Bbc3 – Bcl-2-binding component 3 in Mus musculus

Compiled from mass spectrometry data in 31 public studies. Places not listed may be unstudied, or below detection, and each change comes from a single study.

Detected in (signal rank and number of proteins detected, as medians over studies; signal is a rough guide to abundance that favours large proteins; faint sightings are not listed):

* mast cells: rank 2600 of 6600 (1 study)
* CD8+ T cells: rank 2400 of 5200 (4 studies, 850 to 3800)
* BV-2 cells: rank 3200 of 7100 (2 studies, 2700 to 3700)
* Hoxb8 progenitor cells: rank 2700 of 4800 (1 study)
* neural stem cells: rank 2300 of 3400 (1 study)
* neural progenitor cells: rank 3100 of 6300 (1 study)
* embryonic stem cells: rank 3800 of 6000 (6 studies, 1500 to 5400)
* BMA3.1A7 cells: rank 3700 of 5500 (1 study)
* cytotoxic T cells: rank 3900 of 6000 (1 study)
* hematopoietic progenitor cells: rank 4200 of 6600 (1 study)
* RAW264.7 cells: rank 4200 of 6200 (1 study)
* liver: rank 4400 of 6600 (1 study)
* T cells: rank 5000 of 7400 (1 study)

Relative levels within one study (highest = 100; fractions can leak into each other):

* microglia 100, BV-2 cells 15

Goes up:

* in vitro activated cytotoxic T lymphocytes from mouse, maintained in IL-2; Usp30 knockout vs wild type, IL-2 maintained: 2.3x (n=4)
* in vitro activated cytotoxic T lymphocytes from mouse, maintained in IL-2; Usp30 knockout vs wild type, both restimulated with anti-CD3 for 4.5 h: 3.8x (n=4)
* in vitro activated cytotoxic T lymphocytes from mouse, maintained in IL-2; Usp30 knockout vs wild type, both restimulated with anti-CD3 for 4.5 h plus cycloheximide: 2.5x (n=4)
* mouse E14Tg2a embryonic stem cells; epiblast-like stem cells (72 h) vs 2iL ground state: quantified only in EpiLSC (n=3)
* mouse E14Tg2a embryonic stem cells; 2iL to serum/LIF for 3 days vs 2iL: quantified only in SL day 3 (n=3)
* epiblast-like cells differentiated for 48 h from mouse J1 embryonic stem cells vs naive mouse J1 embryonic stem cells cultured in 2i/LIF; epiblast-like cells (48 h differentiation) vs naive embryonic stem cells, both wild type: 1.7x (n=3)
* mouse embryonic stem cell-derived gastruloids; 48 h vs 0 h: 2.1x (n=3)

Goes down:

* membrane fraction of bone marrow cells from INR leukemic mice co-cultured with bone marrow endothelial cells; Compound 27 Elovl1 inhibitor (7 days) vs vehicle: 1.9x (n=3)
* activated OT-1 CD8 T cells expanded in culture from mouse lymph nodes, fixed and sorted by cell cycle phase; late G1 (high phospho-Rb) vs G0/early G1 (low phospho-Rb): 2.1x (n=3)
* CD8+ T cells from wild-type mice; CD3/CD28 stimulation for 48 h vs not stimulated, Foxk1 knockout: 2.8x (n=4)
* immortalized bone-marrow-derived macrophages from mice; Pam3CSK4 priming then transfected Kdo2-lipid A vs untreated: 3.9x (n=3)
* cultured primary mouse mast cells; IgE and IL-4 vs untreated: 1.6x (n=4)
* cultured primary mouse mast cells; IL-4 and IL-33 vs untreated: 1.9x (n=4)
* cultured primary mouse mast cells; IgE, IL-4 and IL-33 vs untreated: 2.5x (n=4)

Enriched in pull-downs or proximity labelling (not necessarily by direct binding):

* anti-FLAG immunoprecipitates of liver mitochondria from Mcl1-conditional mice; MCL-1-Flag anti-FLAG pull-down vs GFP control pull-down: 65x (n=2)

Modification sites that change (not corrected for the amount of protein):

* S10 phosphorylation (Q99ML1): mouse Ba/F3 pro-B cells expressing JAK2; ruxolitinib and EPO vs EPO alone, wild-type JAK2: 6.7x higher (n=4)
* S10 phosphorylation (Q99ML1): ULK1/ULK2 double knockout mouse embryonic fibroblasts; HBSS starvation (1 h) vs fed DMEM, in ULK1-re-expressing cells: 2.4x higher (n=5)
* S10 phosphorylation (Q99ML1): ULK1/ULK2 double knockout mouse embryonic fibroblasts; human ULK1 re-expression vs vector control, both starved in HBSS: 4.7x higher (n=5)
* S21 phosphorylation (Q99ML1): mouse Ba/F3 pro-B cells expressing JAK2; JAK2 V617F vs wild-type JAK2, both untreated: 3.1x lower (n=4)
* S21 phosphorylation (Q99ML1): mouse Ba/F3 pro-B cells expressing JAK2; EPO vs untreated, wild-type JAK2: 1.9x lower (n=4)
* S21 phosphorylation (Q99ML1): mouse Ba/F3 pro-B cells expressing JAK2; ruxolitinib and EPO vs EPO alone, wild-type JAK2: 2.2x higher (n=4)
* S21 phosphorylation (Q99ML1): mouse Ba/F3 cells expressing FLT3-ITD with the insertion in the juxtamembrane domain; quizartinib (24 h) vs untreated: 2.3x higher (n=4)